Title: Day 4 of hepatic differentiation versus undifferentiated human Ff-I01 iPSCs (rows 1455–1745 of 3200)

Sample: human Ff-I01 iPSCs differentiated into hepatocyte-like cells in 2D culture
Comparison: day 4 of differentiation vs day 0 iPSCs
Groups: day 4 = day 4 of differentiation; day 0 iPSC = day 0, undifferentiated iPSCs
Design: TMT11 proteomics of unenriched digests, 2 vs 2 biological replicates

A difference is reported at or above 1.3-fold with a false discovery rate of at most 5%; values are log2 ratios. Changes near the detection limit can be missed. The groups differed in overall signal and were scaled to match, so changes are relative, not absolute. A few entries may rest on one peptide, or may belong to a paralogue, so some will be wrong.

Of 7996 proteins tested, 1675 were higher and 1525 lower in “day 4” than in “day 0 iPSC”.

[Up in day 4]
ATP6AP1 (V-type proton ATPase subunit S1); +1.1, 2/2 agree
ANO10 (Anoctamin-10); +1.1, 2/2 agree
AUP1 (Lipid droplet-regulating VLDL assembly factor AUP1); +1.1, 2/2 agree
RDX (Radixin); +1.1, 2/2 agree
PCDH10 (Protocadherin-10); +1.1, 2/2 agree
PGRMC1 (Membrane-associated progesterone receptor component 1); +1.1, 2/2 agree
MEST (Mesoderm-specific transcript homolog protein); +1.1, 2/2 agree
MFSD9 (Major facilitator superfamily domain-containing protein 9); +1.1, 2/2 agree
ADIPOR1 (Adiponectin receptor protein 1); +1.1, 2/2 agree
POMK (Protein O-mannose kinase); +1.1, 2/2 agree
ATP2B1 (Plasma membrane calcium-transporting ATPase 1); +1.1, 2/2 agree
TECR (Very-long-chain enoyl-CoA reductase); +1.1, 2/2 agree
SH3BP4 (SH3 domain-binding protein 4); +1.1, 2/2 agree
BPNT2 (Golgi-resident adenosine 3',5'-bisphosphate 3'-phosphatase); +1.1, 2/2 agree
LEMD3 (Inner nuclear membrane protein Man1); +1.1, 2/2 agree
TEX264 (Testis-expressed protein 264); +1.1, 2/2 agree
NXN (Nucleoredoxin); +1.1, 2/2 agree
RPP21 (Ribonuclease P protein subunit p21); +1.1, 2/2 agree
MSMO1 (Methylsterol monooxygenase 1); +1.1, 2/2 agree
TMEM38B (Trimeric intracellular cation channel type B); +1.1, 2/2 agree
ACSS3 (Acyl-CoA synthetase short-chain family member 3, mitochondrial); +1.1, 2/2 agree
SMPD1 (Sphingomyelin phosphodiesterase); +1.1, 2/2 agree
CERS4 (Ceramide synthase 4); +1.1, 2/2 agree
ARHGEF2 (Rho guanine nucleotide exchange factor 2); +1.1, 2/2 agree
CYBA (Cytochrome b-245 light chain); +1.1, 2/2 agree
SERF2 (Small EDRK-rich factor 2); +1.1, 2/2 agree
DGAT1 (Diacylglycerol O-acyltransferase 1); +1.1, 2/2 agree
TMEM175 (Transmembrane protein 175); +1.1, 2/2 agree
ELMO1 (Engulfment and cell motility protein 1); +1.1, 2/2 agree
SYNE1 (Nesprin-1); +1.1, 2/2 agree
NEFM (Neurofilament medium polypeptide); +1.1, 2/2 agree
NOTCH2 (Neurogenic locus notch homolog protein 2); +1.1, 2/2 agree
CD63 (Tetraspanin); +1.1, 2/2 agree
TMEM205 (Transmembrane protein 205); +1.1, 2/2 agree
NECTIN2 (Nectin-2); +1.1, 2/2 agree
KXD1 (KxDL motif-containing protein 1); +1.1, 2/2 agree
ATP6AP2 (Renin receptor); +1.1, 2/2 agree
EMC10 (ER membrane protein complex subunit 10); +1.1, 2/2 agree
NIPSNAP3A (Protein NipSnap homolog 3A); +1.1, 2/2 agree
RGS10 (Regulator of G-protein signaling 10); +1.1, 2/2 agree
TTC13 (Tetratricopeptide repeat protein 13); +1.1, 2/2 agree
CDK5 (Cyclin-dependent kinase 5); +1.1, 2/2 agree
ADPGK (ADP-dependent glucokinase); +1.1, 2/2 agree
SLC25A13 (Electrogenic aspartate/glutamate antiporter SLC25A13, mitochondrial); +1.1, 2/2 agree
LCLAT1 (Lysocardiolipin acyltransferase 1); +1.1, 2/2 agree
GLRX (Glutaredoxin-1); +1.1, 2/2 agree
TMEM199 (Transmembrane protein 199); +1.1, 2/2 agree
H7C1Q1 (Cytosolic arginine sensor for mTORC1 subunit 1); +1.1, 2/2 agree
CRTAP (Cartilage-associated protein); +1.1, 2/2 agree
SCO2 (Protein SCO2 homolog, mitochondrial); +1.1, 2/2 agree
P4HB (Protein disulfide-isomerase); +1.1, 2/2 agree
H3BN98 (40S ribosomal protein S15a); +1.1, 2/2 agree
CISD2 (CDGSH iron-sulfur domain-containing protein 2); +1.1, 2/2 agree
SERPINI1 (Neuroserpin); +1.1, 2/2 agree
EXT1 (Exostosin-1); +1.1, 2/2 agree
ANXA6 (Annexin); +1.1, 2/2 agree
EMC2 (ER membrane protein complex subunit 2); +1.1, 2/2 agree
ZNF148 (Zinc finger protein 148); +1.1, 2/2 agree
EMD (Emerin); +1.1, 2/2 agree
PFKFB4 (6-phosphofructo-2-kinase/fructose-2,6-bisphosphatase 4); +1.1, 2/2 agree
CTIF (CBP80/20-dependent translation initiation factor); +1.1, 2/2 agree
SPCS3 (Signal peptidase complex subunit 3); +1.1, 2/2 agree
PDLIM5 (PDZ and LIM domain protein 5); +1.1, 2/2 agree
TAPT1 (Transmembrane anterior posterior transformation protein 1 homolog); +1.1, 2/2 agree
ATP2B3 (Plasma membrane calcium-transporting ATPase 3); +1.1, 2/2 agree
SERPINB1 (Leukocyte elastase inhibitor); +1.1, 2/2 agree
CRELD2 (Protein disulfide isomerase CRELD2); +1.1, 2/2 agree
ALG13 (UDP-N-acetylglucosamine transferase subunit ALG13); +1.1, 2/2 agree
MED13L (Mediator of RNA polymerase II transcription subunit 13-like); +1.1, 2/2 agree
TOMM40 (Mitochondrial import receptor subunit TOM40 homolog); +1.1, 2/2 agree
FAR1 (Fatty acyl-CoA reductase 1); +1.1, 2/2 agree
CUEDC1 (CUE domain-containing protein 1); +1.1, 2/2 agree
COMMD2 (COMM domain-containing protein 2); +1.1, 2/2 agree
PIGQ (Phosphatidylinositol N-acetylglucosaminyltransferase subunit Q); +1.1, 2/2 agree
FRS2 (Fibroblast growth factor receptor substrate 2); +1.1, 2/2 agree
KTN1 (Kinectin); +1.1, 2/2 agree
PHF24 (PHD finger protein 24); +1.1, 2/2 agree
SGPP1 (Sphingosine-1-phosphate phosphatase 1); +1.1, 2/2 agree
DAPK3 (Death-associated protein kinase 3); +1.1, 2/2 agree
CORO1C (Coronin-1C); +1.1, 2/2 agree
MOSPD1 (Motile sperm domain-containing protein 1); +1.1, 2/2 agree
PNPLA6 (Patatin-like phospholipase domain-containing protein 6); +1.1, 2/2 agree
REEP4 (Receptor expression-enhancing protein 4); +1.1, 2/2 agree
YJU2B (Probable splicing factor YJU2B); +1.1, 2/2 agree
GCNT1 (Beta-1,3-galactosyl-O-glycosyl-glycoprotein beta-1,6-N-acetylglucosaminyltransferase); +1.1, 2/2 agree
CYB5B (Cytochrome b5 type B); +1.1, 2/2 agree
ANKRD13A (Ankyrin repeat domain-containing protein 13A); +1.1, 2/2 agree
SUMF2 (Sulfatase-modifying factor 2); +1.1, 2/2 agree
ARL8A (ADP-ribosylation factor-like protein 8A); +1.1, 2/2 agree
NOMO2 (BOS complex subunit NOMO2); +1.1, 2/2 agree
KIF16B (Kinesin-like protein KIF16B); +1.1, 2/2 agree
FRZB (Secreted frizzled-related protein 3); +1.1, 2/2 agree
RIGI (Antiviral innate immune response receptor RIG-I); +1.1, 2/2 agree
DENND2B (DENN domain-containing protein 2B); +1.1, 2/2 agree
RALY (RNA-binding protein Raly); +1.1, 2/2 agree
TRAM1 (Translocating chain-associated membrane protein 1); +1.1, 2/2 agree
TP53BP2 (Apoptosis-stimulating of p53 protein 2); +1.1, 2/2 agree
CSNK1G1 (Casein kinase I isoform gamma-1); +1.1, 2/2 agree
HMGCR (3-hydroxy-3-methylglutaryl-coenzyme A reductase); +1.1, 2/2 agree
ZNF316 (Zinc finger protein 316); +1.1, 2/2 agree
PCDH7 (Protocadherin-7); +1.1, 2/2 agree
ERP44 (Endoplasmic reticulum resident protein 44); +1.1, 2/2 agree
HSPA12B (Heat shock 70 kDa protein 12B); +1.1, 2/2 agree
COMMD3 (COMM domain-containing protein 3); +1.1, 2/2 agree
ARID3A (AT-rich interactive domain-containing protein 3A); +1.1, 2/2 agree
ZNF460 (Zinc finger protein 460); +1.1, 2/2 agree
PSMD9 (26S proteasome non-ATPase regulatory subunit 9); +1.1, 2/2 agree
SERAC1 (Protein SERAC1); +1.1, 2/2 agree
RFX1 (MHC class II regulatory factor RFX1); +1.1, 2/2 agree
NPC2 (Epididymal secretory protein E1); +1.1, 2/2 agree
ALG1 (Chitobiosyldiphosphodolichol beta-mannosyltransferase); +1.0, 2/2 agree
WDR25 (WD repeat-containing protein 25); +1.0, 2/2 agree
FAM8A1 (Protein FAM8A1); +1.0, 2/2 agree
PLXNA3 (Plexin-A3); +1.0, 2/2 agree
SH3RF1 (E3 ubiquitin-protein ligase SH3RF1); +1.0, 2/2 agree
HEMK1 (MTRF1L release factor glutamine methyltransferase); +1.0, 2/2 agree
TSPYL5 (Testis-specific Y-encoded-like protein 5); +1.0, 2/2 agree
TGOLN2 (Trans-Golgi network integral membrane protein 2); +1.0, 2/2 agree
RHBDD3 (Rhomboid domain-containing protein 3); +1.0, 2/2 agree
TRAF5 (TNF receptor-associated factor 5); +1.0, 2/2 agree
ZNF414 (Zinc finger protein 414); +1.0, 2/2 agree
GDI1 (Rab GDP dissociation inhibitor alpha); +1.0, 2/2 agree
RRP9 (U3 small nucleolar RNA-interacting protein 2); +1.0, 2/2 agree
FAM50A (Protein FAM50A); +1.0, 2/2 agree
PLCH1 (1-phosphatidylinositol 4,5-bisphosphate phosphodiesterase eta-1); +1.0, 2/2 agree
SRPRA (Signal recognition particle receptor subunit alpha); +1.0, 2/2 agree
MLEC (Malectin); +1.0, 2/2 agree
ITPR3 (Inositol 1,4,5-trisphosphate-gated calcium channel ITPR3); +1.0, 2/2 agree
WDR47 (WD repeat-containing protein 47); +1.0, 2/2 agree
REST (RE1-silencing transcription factor); +1.0, 2/2 agree
HMGN4 (High mobility group nucleosome-binding domain-containing protein 4); +1.0, 2/2 agree
ACP3 (Prostatic acid phosphatase); +1.0, 2/2 agree
PCBD1 (Pterin-4-alpha-carbinolamine dehydratase); +1.0, 2/2 agree
NOP56 (Nucleolar protein 56); +1.0, 2/2 agree
MPDU1 (Mannose-P-dolichol utilization defect 1 protein); +1.0, 2/2 agree
C3 (Complement C3); +1.0, 2/2 agree
FBXO6 (F-box only protein 6); +1.0, 2/2 agree
FBLIM1 (Filamin-binding LIM protein 1); +1.0, 2/2 agree
SDF2L1 (Stromal cell-derived factor 2-like protein 1); +1.0, 2/2 agree
OTUD3 (OTU domain-containing protein 3); +1.0, 2/2 agree
PLEKHB2 (Pleckstrin homology domain-containing family B member 2); +1.0, 2/2 agree
SALL1 (Sal-like protein 1); +1.0, 2/2 agree
GRPEL2 (GrpE protein homolog 2, mitochondrial); +1.0, 2/2 agree
RP2 (Protein XRP2); +1.0, 2/2 agree
PPIB (Peptidyl-prolyl cis-trans isomerase B); +1.0, 2/2 agree
DPCD (Protein DPCD); +1.0, 2/2 agree

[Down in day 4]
USP28 (Ubiquitin carboxyl-terminal hydrolase 28); -0.8, 2/2 agree
PPP1R14B (Protein phosphatase 1 regulatory subunit 14B); -0.8, 2/2 agree
NCAPH2 (Condensin-2 complex subunit H2); -0.8, 2/2 agree
WDR12 (Ribosome biogenesis protein WDR12); -0.8, 2/2 agree
ALMS1 (Alstrom syndrome protein 1); -0.8, 2/2 agree
ACSL4 (Long-chain-fatty-acid--CoA ligase 4); -0.8, 2/2 agree
CHTF8 (Chromosome transmission fidelity protein 8 homolog); -0.8, 2/2 agree
CLYBL (Citramalyl-CoA lyase, mitochondrial); -0.8, 2/2 agree
CIP2A (Protein CIP2A); -0.8, 2/2 agree
ECHDC3 (Enoyl-CoA hydratase domain-containing protein 3, mitochondrial); -0.8, 2/2 agree
COQ3 (Ubiquinone biosynthesis O-methyltransferase, mitochondrial); -0.8, 2/2 agree
DENND1A (DENN domain-containing protein 1A); -0.8, 2/2 agree
TMEM181 (Transmembrane protein 181); -0.8, 2/2 agree
UCHL1 (Ubiquitin carboxyl-terminal hydrolase isozyme L1); -0.8, 2/2 agree
GABARAPL2 (Gamma-aminobutyric acid receptor-associated protein-like 2); -0.8, 2/2 agree
CYTH2 (Cytohesin-2); -0.8, 2/2 agree
DDX11 (ATP-dependent DNA helicase DDX11); -0.8, 2/2 agree
PMS1 (PMS1 protein homolog 1); -0.8, 2/2 agree
NME4 (Nucleoside diphosphate kinase); -0.8, 2/2 agree
TTI2 (TELO2-interacting protein 2); -0.8, 2/2 agree
LIMK2 (LIM domain kinase 2); -0.8, 2/2 agree
CMIP (C-Maf-inducing protein); -0.8, 2/2 agree
PBDC1 (Protein PBDC1); -0.8, 2/2 agree
OFD1 (Oral-facial-digital syndrome 1 protein); -0.8, 2/2 agree
NIPSNAP1 (Protein NipSnap homolog 1); -0.8, 2/2 agree
ADSS1 (Adenylosuccinate synthetase isozyme 1); -0.8, 2/2 agree
GULP1 (PTB domain-containing engulfment adapter protein 1); -0.8, 2/2 agree
ZNF519 (Zinc finger protein 519); -0.8, 2/2 agree
FZD2 (Frizzled-2); -0.8, 2/2 agree
ARID2 (AT-rich interactive domain-containing protein 2); -0.8, 2/2 agree
ACVR1B (Activin receptor type-1B); -0.8, 2/2 agree
NIBAN2 (Protein Niban 2); -0.8, 2/2 agree
FIS1 (Mitochondrial fission 1 protein); -0.8, 2/2 agree
ADCK1 (Uncharacterized aarF domain-containing protein kinase 1); -0.8, 2/2 agree
GALNT7 (N-acetylgalactosaminyltransferase 7); -0.8, 2/2 agree
IPO11 (Importin-11); -0.8, 2/2 agree
ZBED5 (Zinc finger BED domain-containing protein 5); -0.8, 2/2 agree
RNF181 (E3 ubiquitin-protein ligase RNF181); -0.8, 2/2 agree
ARMC9 (LisH domain-containing protein ARMC9); -0.8, 2/2 agree
CHRAC1 (Chromatin accessibility complex protein 1); -0.8, 2/2 agree
WDR4 (tRNA (guanine-N(7)-)-methyltransferase non-catalytic subunit WDR4); -0.8, 2/2 agree
PALD1 (Paladin); -0.8, 2/2 agree
HEATR5A (HEAT repeat-containing protein 5A); -0.8, 2/2 agree
WDFY1 (WD repeat and FYVE domain-containing protein 1); -0.8, 2/2 agree
MRPL20 (Large ribosomal subunit protein bL20m); -0.8, 2/2 agree
UBAC1 (Ubiquitin-associated domain-containing protein 1); -0.8, 2/2 agree
FRMD4A (FERM domain-containing protein 4A); -0.8, 2/2 agree
HYPK (Huntingtin-interacting protein K); -0.8, 2/2 agree
DPYSL5 (Dihydropyrimidinase-related protein 5); -0.8, 2/2 agree
TJP3 (Tight junction protein ZO-3); -0.8, 2/2 agree
ICE2 (Little elongation complex subunit 2); -0.8, 2/2 agree
PTPRK (Protein-tyrosine-phosphatase); -0.8, 2/2 agree
FUNDC2 (FUN14 domain-containing protein 2); -0.8, 2/2 agree
EIF4A2 (Eukaryotic initiation factor 4A-II); -0.8, 2/2 agree
NDRG2 (Protein NDRG2); -0.8, 2/2 agree
SCRN2 (Secernin-2); -0.8, 2/2 agree
CHDH (Choline dehydrogenase, mitochondrial); -0.8, 2/2 agree
MTFMT (Methionyl-tRNA formyltransferase, mitochondrial); -0.8, 2/2 agree
GOLM1 (Golgi membrane protein 1); -0.8, 2/2 agree
PPAT (Amidophosphoribosyltransferase); -0.8, 2/2 agree
NFS1 (Cysteine desulfurase); -0.8, 2/2 agree
PLS3 (Plastin-3); -0.8, 2/2 agree
EIF3K (Eukaryotic translation initiation factor 3 subunit K); -0.8, 2/2 agree
OCRL (Inositol polyphosphate 5-phosphatase OCRL); -0.8, 2/2 agree
CNNM3 (Metal transporter CNNM3); -0.8, 2/2 agree
PLBD2 (Putative phospholipase B-like 2); -0.8, 2/2 agree
POLR3E (DNA-directed RNA polymerase III subunit RPC5); -0.8, 2/2 agree
DHTKD1 (2-oxoadipate dehydrogenase complex component E1); -0.8, 2/2 agree
JARID2 (Protein Jumonji); -0.8, 2/2 agree
BOLA1 (BolA-like protein 1); -0.8, 2/2 agree
R3HDM1 (R3H domain-containing protein 1); -0.8, 2/2 agree
HVCN1 (Voltage-gated hydrogen channel 1); -0.8, 2/2 agree
DMAC2L (ATP synthase subunit s, mitochondrial); -0.8, 2/2 agree
TGS1 (Trimethylguanosine synthase); -0.8, 2/2 agree
COPG2 (Coatomer subunit gamma-2); -0.8, 2/2 agree
CASP9 (Caspase); -0.8, 2/2 agree
TMSB15B (Thymosin beta-15B); -0.8, 2/2 agree
PARP4 (Protein mono-ADP-ribosyltransferase PARP4); -0.8, 2/2 agree
ALAS1 (5-aminolevulinate synthase, non-specific, mitochondrial); -0.8, 2/2 agree
CCDC88C (Protein Daple); -0.8, 2/2 agree
MYH10 (Myosin-10); -0.8, 2/2 agree
CTPS1 (CTP synthase 1); -0.8, 2/2 agree
SNUPN (Snurportin-1); -0.8, 2/2 agree
POLD3 (DNA polymerase delta subunit 3); -0.8, 2/2 agree
NCAPH (Condensin complex subunit 2); -0.8, 2/2 agree
KNSTRN (Small kinetochore-associated protein); -0.8, 2/2 agree
MEMO1 (Protein MEMO1); -0.8, 2/2 agree
OCIAD2 (OCIA domain-containing protein 2); -0.8, 2/2 agree
NAB2 (NGFI-A-binding protein 2); -0.8, 2/2 agree
GINS1 (DNA replication complex GINS protein PSF1); -0.8, 2/2 agree
RNASEH2C (Ribonuclease H2 subunit C); -0.8, 2/2 agree
IPO5 (Importin-5); -0.8, 2/2 agree
MTHFD1 (C-1-tetrahydrofolate synthase, cytoplasmic); -0.8, 2/2 agree
TRAP1 (Heat shock protein 75 kDa, mitochondrial); -0.8, 2/2 agree
RB1CC1 (RB1-inducible coiled-coil protein 1); -0.8, 2/2 agree
IFT140 (Intraflagellar transport protein 140 homolog); -0.8, 2/2 agree
MOCS1 (Molybdenum cofactor biosynthesis protein 1); -0.8, 2/2 agree
UBXN6 (UBX domain-containing protein 6); -0.8, 2/2 agree
NCAPG (Condensin complex subunit 3); -0.8, 2/2 agree
ZNF451 (Zinc finger protein 451); -0.8, 2/2 agree
CDK5RAP2 (CDK5 regulatory subunit-associated protein 2); -0.8, 2/2 agree
TRMT11 (tRNA (guanine(10)-N2)-methyltransferase homolog); -0.8, 2/2 agree
GCA (Grancalcin); -0.8, 2/2 agree
APEH (Acylamino-acid-releasing enzyme); -0.8, 2/2 agree
PBX1 (Pre-B-cell leukemia transcription factor 1); -0.8, 2/2 agree
NDE1 (Nuclear distribution protein nudE homolog 1); -0.8, 2/2 agree
CDC16 (Cell division cycle protein 16 homolog); -0.8, 2/2 agree
RNF138 (E3 ubiquitin-protein ligase RNF138); -0.8, 2/2 agree
RSF1 (Remodeling and spacing factor 1); -0.8, 2/2 agree
NUP107 (Nuclear pore complex protein Nup107); -0.8, 2/2 agree
GATC (Glutamyl-tRNA(Gln) amidotransferase subunit C, mitochondrial); -0.8, 2/2 agree
RFC4 (Replication factor C subunit 4); -0.8, 2/2 agree
SDHA (Succinate dehydrogenase [ubiquinone] flavoprotein subunit, mitochondrial); -0.8, 2/2 agree
USP11 (Ubiquitin carboxyl-terminal hydrolase); -0.8, 2/2 agree
NHS (Actin remodeling regulator NHS); -0.8, 2/2 agree
GART (Trifunctional purine biosynthetic protein adenosine-3); -0.8, 2/2 agree
NTHL1 (Endonuclease III-like protein 1); -0.8, 2/2 agree
FAM124A (Protein FAM124A); -0.8, 2/2 agree
SRPK1 (SRSF protein kinase 1); -0.8, 2/2 agree
LDHB (L-lactate dehydrogenase B chain); -0.8, 2/2 agree
AUH (Methylglutaconyl-CoA hydratase, mitochondrial); -0.8, 2/2 agree
COX7A2L (Cytochrome c oxidase subunit 7A2-like, mitochondrial); -0.8, 2/2 agree
HPN (Serine protease hepsin); -0.8, 2/2 agree
RFC5 (Replication factor C subunit 5); -0.8, 2/2 agree
ELP2 (Elongator complex protein 2); -0.8, 2/2 agree
HSPBP1 (Hsp70-binding protein 1); -0.8, 2/2 agree
NPEPL1 (Probable aminopeptidase NPEPL1); -0.8, 2/2 agree
RAB13 (Ras-related protein Rab-13); -0.8, 2/2 agree
SLC5A6 (Sodium-dependent multivitamin transporter); -0.8, 2/2 agree
TELO2 (Telomere length regulation protein TEL2 homolog); -0.8, 2/2 agree
SULT1A3 (Sulfotransferase 1A3); -0.8, 2/2 agree
KIRREL1 (Kin of IRRE-like protein 1); -0.8, 2/2 agree
TOM1 (Target of Myb1 membrane trafficking protein); -0.8, 2/2 agree
XPO4 (Exportin-4); -0.8, 2/2 agree
ZFYVE26 (Zinc finger FYVE domain-containing protein 26); -0.8, 2/2 agree
HTT (Huntingtin); -0.8, 2/2 agree
METTL26 (Methyltransferase-like 26); -0.8, 2/2 agree
ATG12 (Ubiquitin-like protein ATG12); -0.8, 2/2 agree
HIP1 (Huntingtin-interacting protein 1); -0.8, 2/2 agree
HSD17B8 ((3R)-3-hydroxyacyl-CoA dehydrogenase); -0.8, 2/2 agree
EXOSC9 (Exosome complex component RRP45); -0.8, 2/2 agree
P4HTM (Transmembrane prolyl 4-hydroxylase); -0.8, 2/2 agree
CARMIL1 (F-actin-uncapping protein LRRC16A); -0.8, 2/2 agree
KIAA1217 (Sickle tail protein homolog); -0.8, 2/2 agree
BDH1 (D-beta-hydroxybutyrate dehydrogenase, mitochondrial); -0.8, 2/2 agree